Ribosome biogenesis protein SLX9 homolog (Slx9) in Mus musculus [P58468]

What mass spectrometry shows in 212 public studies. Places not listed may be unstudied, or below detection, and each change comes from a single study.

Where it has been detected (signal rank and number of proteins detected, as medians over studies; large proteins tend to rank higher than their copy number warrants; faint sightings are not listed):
- blood myeloid cells: #520 of 6000 (1 study)
- CGR8 cells: #1100 of 6000 (1 study)
- hepatoma cells: #1400 of 8600 (1 study)
- activated CD4+ T cells: #1200 of 4600 (2 studies, 1100 to 1400)
- BMA3.1A7 cells: #1300 of 5500 (1 study)
- blastocyst: #1400 of 5200 (2 studies, 1100 to 1700)
- pluripotent stem cells: #1700 of 7000 (1 study)
- glomerulus: #1700 of 6200 (2 studies, 840 to 2500)
- CD8+ T cells: #1900 of 6700 (12 studies, middle half 1400 to 2300)
- pancreatic cancer organoids: #1700 of 5100 (1 study)
- J774A.1 cells: #1900 of 5900 (1 study)
- embryonic stem cells: #1800 of 4900 (24 studies, middle half 1300 to 2400)
- neural stem cells: #2000 of 6000 (2 studies, 2000 to 2100)
- cytotoxic T cells: #2100 of 6600 (5 studies, 2100 to 3400)
- naive CD4+ T cells: #1700 of 4200 (2 studies, 1600 to 1800)
- spinal cord stem cell cultures: #2400 of 7700 (1 study)
- MIN6 cells: #2500 of 8300 (1 study)
- muscle stem cells: #2300 of 6900 (1 study)
- pancreatic epithelial cells: #2000 of 5400 (1 study)
- T cells: #2300 of 6800 (2 studies, 2300 to 2400)
- immortalized macrophages: #1700 of 3400 (2 studies, 710 to 2700)
- neuroblastoma tumor: #2600 of 8200 (2 studies, 2400 to 2800)
- Pfa1 cells: #1900 of 4100 (1 study)
- activated B cells: #2700 of 7800 (2 studies, 1800 to 3500)
- blood progenitor cells: #2700 of 8300 (1 study)
- small cell lung cancer cells: #2300 of 5700 (1 study)
- RAW264.7 cells: #2300 of 5300 (3 studies, 2100 to 3000)
- RAW264.7 cells (Mus musculus with Streptococcus suis): #1700 of 2800 (1 study)
- intestinal crypts: #2000 of 4100 (1 study)
- embryonic fibroblasts: #2500 of 6500 (13 studies, middle half 2200 to 3200)
- MEF cells: #2300 of 5100 (1 study)
- preCFU-E bone marrow progenitors: #2200 of 4400 (1 study)
- gastruloids: #2300 of 5000 (1 study)
- BV-2 cells: #2700 of 7100 (2 studies, 2500 to 3000)
- CD4+ T cells: #2800 of 7100 (6 studies, 2100 to 4600)
- retinal progenitor cells: #2300 of 4700 (1 study)
- spermatogonia: #2600 of 5900 (2 studies, 2400 to 2800)
- Neuro-2a cells: #2500 of 5500 (2 studies, 1900 to 3100)
- immortalized bone marrow-derived macrophages: #2300 of 4300 (4 studies, 2000 to 2600)
- hematopoietic progenitor cells: #2800 of 6600 (1 study)
- naive CD8+ T cells: #2400 of 4700 (2 studies, 2200 to 2600)
- posterior presomitic mesoderm: #3000 of 7400 (1 study)
- Th17 cells: #2400 of 4600 (2 studies, 2000 to 2800)
- T-cell blasts: #2300 of 4100 (1 study)
- anterior presomitic mesoderm: #3100 of 7500 (1 study)
- somites: #3100 of 7500 (1 study)
- pancreatic cancer cells: #3100 of 7100 (1 study)
- tenocytes: #2900 of 6200 (1 study)
- Ba/F3 cells: #2700 of 5300 (2 studies, 2600 to 2800)
- Th2 cells: #3200 of 7200 (2 studies, 3000 to 3300)
- head: #2900 of 5800 (1 study)
- lung adenocarcinoma cells: #2900 of 5500 (1 study)
- spermatocytes: #3200 of 7000 (1 study)
- primary myoblasts: #2700 of 5000 (2 studies, 1800 to 3700)
- NIH-3T3 cells: #3000 of 6200 (4 studies, 2200 to 3500)
- hepatocytes: #2800 of 5300 (2 studies, 2100 to 3500)
- embryo: #3000 of 5700 (1 study)
- LM3 cells: #3000 of 5800 (1 study)
- C2C12 cells: #3200 of 6100 (2 studies, 3100 to 3200)
- embryo head: #3500 of 7400 (1 study)
- CLU177 cells: #2600 of 4100 (1 study)
- IMG microglial cells: #3600 of 7700 (2 studies, 3300 to 3900)
- Hepa 1-6 cells: #3600 of 7800 (1 study)
- B cells: #2900 of 4700 (2 studies, 2400 to 3300)
- C2C12 myotubes: #3000 of 5300 (2 studies, 2100 to 4000)
- thymus: #3700 of 7900 (2 studies, 3300 to 4100)
- preMegE bone marrow progenitors: #2700 of 4200 (1 study)
- B16-F10 cells: #3600 of 7400 (1 study)
- mIMCD-3 cells: #3100 of 5100 (2 studies)
- bone marrow-derived macrophages: #3400 of 5700 (2 studies, 2800 to 4000)
- spleen B cells: #3500 of 5900 (2 studies, 3300 to 3600)
- fibroblasts: #3600 of 6400 (2 studies, 2200 to 5000)
- AML cells: #3400 of 5600 (1 study)
- LLC cells: #3400 of 5500 (1 study)
- MutuDC cells: #3700 of 6400 (1 study)
- colon: #4600 of 9400 (2 studies, 3800 to 5300)
- ovary: #4000 of 6900 (2 studies, 3900 to 4000)
- spleen: #4400 of 8400 (4 studies, 3400 to 5400)
- iKras PDAC cells: #3500 of 5100 (1 study)
- colon epithelial cells: #3800 of 6200 (2 studies, 3000 to 4700)
- lymph node T cells: #4100 of 7000 (1 study)
- cerebellum: #3600 of 5500 (3 studies, 350 to 4000)
- retina: #3900 of 6100 (2 studies, 2400 to 5400)
- kidney: #4700 of 8700 (2 studies, 2200 to 7200)
- cortical neurons: #4200 of 7000 (2 studies, 3700 to 4800)
- striatum: #4500 of 7800 (1 study)
- γδT17 cells: #4000 of 6100 (1 study)
- B16 cells: #3900 of 5600 (1 study)
- liver: #4300 of 6600 (9 studies, middle half 3400 to 4800)
- glomeruli: #5300 of 9700 (1 study)
- mini-oocytes: #4200 of 6000 (1 study)
- cultured microglia: #4600 of 7000 (1 study)
- pancreatic islets: #5000 of 8500 (2 studies, 4500 to 5500)
- mast cells: #4500 of 6600 (1 study)
- microglia: #5100 of 8000 (2 studies, 4300 to 5900)
- testis: #5600 of 8900 (2 studies, 4100 to 7100)
- pancreas: #5400 of 7900 (1 study)
- hippocampal neurons: #5500 of 8000 (1 study)

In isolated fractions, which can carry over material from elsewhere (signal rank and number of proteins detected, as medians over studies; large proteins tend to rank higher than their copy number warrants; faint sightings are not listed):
- embryonic stem cells, acid-extracted histones: #99 of 720 (2 studies, 39 to 160)
- embryonic stem cells, nucleus: #400 of 6700 (1 study)
- pluripotent stem cells, chromatin: #470 of 5600 (1 study)
- embryonic stem cells, mitotic chromosomes: #430 of 3100 (1 study)
- C2C12 cells, nucleus: #710 of 5800 (1 study)
- embryonic stem cells, chromatin: #650 of 3500 (5 studies, 380 to 1000)

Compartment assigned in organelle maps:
- nucleus: liver, RAW264.7 cells
- nucleus, non-chromatin: E14TG2a cells

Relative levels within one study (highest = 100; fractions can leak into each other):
- blastocyst 100, morula 47, 8-cell embryo 36, 4-cell embryo 17

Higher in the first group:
- 8-cell embryo vs 4-cell embryo — mouse oocytes and preimplantation embryos — 2.1x (n=3)
- LPS + IL-4 stimulation vs naive — primary B cells from mouse lymph nodes, activated in culture — 2.8x (n=3)
- activated vs naive — primary B cells from mouse lymph nodes — 4x (n=3)
- LPS and IL-4 (24 h) vs naive — CD19+ B cells sorted from lymph nodes of adult C57BL/6 mice — 2.3x (n=3)
- anti-CD40 + IL-4 (40 h) vs naive — B cells purified from lymph nodes of adult C57BL/6 mice — 1.7x (n=3)
- anti-IgM (40 h) vs naive — B cells purified from lymph nodes of adult C57BL/6 mice — 2.1x (n=3)
- anti-IgM + anti-CD40 (40 h) vs naive — B cells purified from lymph nodes of adult C57BL/6 mice — 2.4x (n=3)
- anti-IgM + anti-CD40 + IL-4 (40 h) vs naive — B cells purified from lymph nodes of adult C57BL/6 mice — 2.3x (n=3)
- anti-IgM + IL-4 (40 h) vs naive — B cells purified from lymph nodes of adult C57BL/6 mice — 1.9x (n=3)
- leukemia with heterozygous mutant IL7R vs control pro/pre-B cells — sorted CD45-intermediate B220-intermediate IgM-negative pro- and pre-B cell precursors from bone marrow of mice — 1.5x (n=3)
- leukemia with homozygous mutant IL7R vs control pro/pre-B cells — sorted CD45-intermediate B220-intermediate IgM-negative pro- and pre-B cell precursors from bone marrow of mice — 1.7x (n=3)
- CD3/CD28 activation for 24 h vs non-stimulated, empty vector — primary CD4+ T cells from mice transduced with an empty vector — 1.5x (n=4)
- CD3/CD28 activation for 48 h vs non-stimulated, empty vector — primary CD4+ T cells from mice transduced with an empty vector — 1.5x (n=4)
- day 3 vs day 0 of reprogramming, CYLD-deficient — mouse embryonic fibroblasts and early iPSC colonies during reprogramming with Yamanaka factors — 2.2x (n=3)
- serum/LIF steady state vs 2iL ground state — mouse E14Tg2a embryonic stem cells — 2.2x (n=3)
- epiblast-like stem cells (72 h) vs 2iL ground state — mouse E14Tg2a embryonic stem cells — 1.8x (n=3)
- 2iL to serum/LIF for 1 day vs 2iL — mouse E14Tg2a embryonic stem cells — 1.9x (n=3)
- 2iL to serum/LIF for 3 days vs 2iL — mouse E14Tg2a embryonic stem cells — 1.7x (n=3)
- 2iL to serum/LIF for 7 days vs 2iL — mouse E14Tg2a embryonic stem cells — 1.7x (n=3)
- Pam3CSK4 priming then transfected Kdo2-lipid A vs untreated — immortalized bone-marrow-derived macrophages from mice — 4.2x (n=3)
- wild-type Citrobacter rodentium infection vs uninfected — intestinal epithelial cells isolated from the colon of mice — 1.5x (n=2)
- liver-specific Lonp1 knockout vs wild type — liver of mice — 2x (n=3)
- low arginine vs normal arginine medium, both with DMSO — mouse MBEC4 brain microvascular endothelial cells — 1.8x (n=3)
- low arginine vs normal arginine medium, both with GCN2iB — mouse MBEC4 brain microvascular endothelial cells — 1.8x (n=3)
- round spermatids vs late diplotene spermatocytes — sorted male germ cells from mouse testis — 2x (n=3)
- early pachytene vs zygotene spermatocytes — sorted male germ cells from mouse testis — 1.7x (n=3)
- cold (5 °C) vs thermoneutral (30 °C), 3 weeks — subcutaneous white adipose tissue of male C57BL/6J mice — 2.3x (n=5)
- IL-1β and IL-23 (psoriatic) vs IL-7 alone (homeostatic) — in vitro-expanded IL-17-producing γδ T cells from mouse lymph nodes — 1.5x (n=12)

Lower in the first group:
- rapamycin vs no rapamycin, both with anti-IgM + anti-CD40 + IL-4 — primary B cells from mouse lymph nodes, activated in culture — 1.7x (n=3)
- MYCi361 vs untreated, both activated — primary B cells from mouse lymph nodes — 1.6x (n=3)
- Compound 27 Elovl1 inhibitor (7 days) vs vehicle — membrane fraction of bone marrow cells from INR leukemic mice co-cultured with bone marrow endothelial cells — 1.9x (n=3)
- C. rodentium-attached vs non-attached cells, wild-type infection at 6 dpi — EpCAM+ colonic epithelial cells sorted from distal colon of C57BL/6 mice — 1.8x (n=3)
- C. rodentium-attached vs non-attached cells, CRM12 infection at 6 dpi — EpCAM+ colonic epithelial cells sorted from distal colon of C57BL/6 mice — 1.5x (n=3)
- 2i + LIF medium vs serum + LIF medium — chromatin purified by SPACE from 46C mouse embryonic stem cells — 2x (n=2)
- ethanol vs untreated, in wild-type cells — mouse kidney medullary (KM) cells — quantified only in WT untreated (n=3)
- cycloheximide vs control — mouse NIH/3T3 fibroblasts — 1.9x (n=4)
- zygotene vs leptotene spermatocytes — sorted male germ cells from mouse testis — 2.7x (n=3)
- early diplotene vs late pachytene spermatocytes — sorted male germ cells from mouse testis — 2.4x (n=3)
- 4 weeks vs 1 week of age — spleen of C57BL/6J mice — 1.7x (n=10)
- hypoxia vs normoxia, wild type — murine T cells — 1.9x (n=4)

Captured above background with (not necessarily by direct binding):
- flow-sorted mitotic chromosomes vs mitotic lysate pellet — mitotic lysate pellet of metaphase-arrested mouse E14Tg2a embryonic stem cells — 6x (n=3)
- wild-type Morc3-3xFLAG rescue pull-down vs untagged control pull-down — anti-FLAG pull-downs from crosslinked chromatin of mouse embryonic stem cells — quantified only in Morc3 wt rescue (n=3)
- anti-TPR IP vs control rabbit serum IP — immunoprecipitates from wild-type E16.5 foetal testes of mice — quantified only in TPR IP (n=3)
- Biotin-pd7SK pull-down vs scrambled Biotin-scr control — streptavidin pull-downs with biotinylated RNA oligonucleotides from lysate of mouse NSC-34 cells — 3.3x (n=3)
- EED pull-down from wild-type vs Eed knockout cells — anti-EED pull-downs from mouse trophoblast stem cells — 2.8x (n=3)

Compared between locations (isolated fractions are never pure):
- lung vs liver, ZT7 — Mus musculus nuclear extract — 3.6x lower (n=3)
- nucleus vs cytosol — mouse neural stem cells — 1.7x higher (n=4)
- preCFU-E vs preMegE, both wild type — Mus musculus — 1.6x higher (n=3)
- CD8+ vs CD4+ T-cell blast lysate — Mus musculus T-cell blasts — 3.2x higher (n=3)

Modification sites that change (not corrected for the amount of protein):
- S192 phosphorylation (P58468): etoposide (0.5 µM, 4 h) vs untreated — mouse embryonic stem cells grown in SILAC medium — 3.3x lower (n=2)
- S192 phosphorylation (P58468): 4OHT induction of cRAF-ErT2 (2 h) vs non-induced, both with DMSO — Erk1-knockout, Erk2-null mouse embryonic stem cells expressing analogue-sensitive Erk2 Q103A and inducible cRAF-ErT2 — 1.7x higher (n=3)
- S192 phosphorylation (P58468): 1-NM-PP1 vs DMSO pretreatment, both with 4OHT induction — Erk1-knockout, Erk2-null mouse embryonic stem cells expressing analogue-sensitive Erk2 Q103A and inducible cRAF-ErT2 — 1.8x lower (n=3)
- S192 phosphorylation (P58468): day 3 vs day 1 after plating, wild-type Erk1 — mouse NIH3T3 cell clones stably expressing human Erk1 — 3.4x lower (n=3)
- S192 phosphorylation (P58468): day 3 vs day 1 after plating, Erk1 R84S — mouse NIH3T3 cell clones stably expressing human Erk1 — 4.4x lower (n=3)
- S192 phosphorylation (P58468): Fgfr2 lacking exon 18 overexpression vs GFP — mouse NMuMG mammary epithelial cells stably expressing the indicated construct — 1.7x higher (n=4)
- S38 phosphorylation (P58468): insulin stimulation vs no insulin, both untreated — 3T3-L1 adipocytes differentiated in culture from fibroblasts — 3x higher (n=4)
- S38 phosphorylation (P58468): insulin (100 nM, 10 min) vs no insulin, in control cells — mouse 3T3-L1 adipocytes differentiated in culture — 3.7x higher (n=6)
- S38 phosphorylation (P58468): insulin (100 nM, 10 min) vs no insulin, in dexamethasone-treated cells — mouse 3T3-L1 adipocytes differentiated in culture — 3.1x higher (n=4)
- S38 phosphorylation (P58468): insulin (100 nM, 10 min) vs no insulin, in TNF-treated cells — mouse 3T3-L1 adipocytes differentiated in culture — 1.9x higher (n=4)
- S38 phosphorylation (P58468): insulin (100 nM, 10 min) vs no insulin, in MPQ-treated cells — mouse 3T3-L1 adipocytes differentiated in culture — 3.4x higher (n=4); this study has 5 more such comparisons
- S38 phosphorylation (P58468): EPO vs untreated, wild-type JAK2 — mouse Ba/F3 pro-B cells expressing JAK2 — 2x higher (n=4)
- S38 phosphorylation (P58468): ruxolitinib and EPO vs EPO alone, wild-type JAK2 — mouse Ba/F3 pro-B cells expressing JAK2 — 2.1x lower (n=4)
- S38 phosphorylation (P58468): MEK inhibitor vs DMSO — mouse Ba/F3 pro-B cells expressing JAK2 V617F — 1.8x lower (n=4)
- S38 phosphorylation (P58468): quizartinib (1.5 h) vs untreated — mouse Ba/F3 cells expressing FLT3-ITD with the insertion in the juxtamembrane domain — 2.3x lower (n=4)
- S38 phosphorylation (P58468): quizartinib (24 h) vs untreated — mouse Ba/F3 cells expressing FLT3-ITD with the insertion in the juxtamembrane domain — 2.2x lower (n=4)
- S38 phosphorylation (P58468): 4OHT induction of cRAF-ErT2 (2 h) vs non-induced, both with DMSO — Erk1-knockout, Erk2-null mouse embryonic stem cells expressing analogue-sensitive Erk2 Q103A and inducible cRAF-ErT2 — 1.8x higher (n=3)
- S38 phosphorylation (P58468): 1-NM-PP1 vs DMSO pretreatment, both with 4OHT induction — Erk1-knockout, Erk2-null mouse embryonic stem cells expressing analogue-sensitive Erk2 Q103A and inducible cRAF-ErT2 — 1.5x lower (n=3)
- S38 phosphorylation (P58468): Fgfr2 lacking exon 18 overexpression vs GFP — mouse NMuMG mammary epithelial cells stably expressing the indicated construct — 1.7x higher (n=4)
- S38 phosphorylation (P58468): Fgfr2 lacking exon 18 vs full-length Fgfr2 — mouse NMuMG mammary epithelial cells stably expressing the indicated construct — 1.8x higher (n=4)
- S76 and/or S79 phosphorylation (P58468): Ybx1 shRNA knockdown vs non-targeting shRNA — mouse Ba/F3 pro-B cells expressing JAK2 V617F — 1.7x higher (n=4)
- S79 phosphorylation (P58468): 4OHT induction of cRAF-ErT2 (2 h) vs non-induced, both with DMSO — Erk1-knockout, Erk2-null mouse embryonic stem cells expressing analogue-sensitive Erk2 Q103A and inducible cRAF-ErT2 — 1.4x lower (n=3)